**Sucrose:fructan 6-fructosyltransferase (LOC123169574), Triticum aestivum**

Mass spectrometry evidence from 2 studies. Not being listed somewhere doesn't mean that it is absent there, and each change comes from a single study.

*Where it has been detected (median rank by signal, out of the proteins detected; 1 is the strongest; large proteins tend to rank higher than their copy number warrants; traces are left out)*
leaf [no. 460 of 4100 (1 study)]
root [no. 3800 of 6100 (1 study)]

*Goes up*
leaves of hydroponically grown wheat seedlings (cultivar Leningradskaya 6); drought (20% PEG-6000, 8 days) vs control: 1.3-fold (n=3)